L-type lectin-like domain-containing protein (LMAN2L) in Gallus gallus

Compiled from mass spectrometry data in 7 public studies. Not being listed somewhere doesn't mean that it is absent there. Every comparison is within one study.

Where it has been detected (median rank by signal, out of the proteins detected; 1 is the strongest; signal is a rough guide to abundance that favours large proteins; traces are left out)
- chondrogenic micromass culture — rank 950 of 5900 (1 study)
- liver — rank 1900 of 5300 (1 study)
- brain — rank 2600 of 6300 (1 study)
- bursa of Fabricius (Gallus gallus with Reticuloendotheliosis virus) — rank 2500 of 5600 (1 study)
- midbrain — rank 2800 of 5800 (1 study)
- DT40 cells — rank 2500 of 4100 (1 study)

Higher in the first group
- chondrogenic micromass cultures from chicken embryonic limb bud chondroprogenitor cells; day 15 vs day 1 of chondrogenic culture: 1.7× (n=3)
- chondrogenic micromass cultures from chicken embryonic limb bud chondroprogenitor cells; day 6 vs day 1 of chondrogenic culture: 1.7× (n=3)

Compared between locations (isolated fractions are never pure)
- Gallus gallus embryo cells; migrasomes (collagen) vs cell body: 3.8× higher (n=3)
- Gallus gallus embryo cells; migrasomes (trypsin) vs cell body: 2.8× higher (n=2)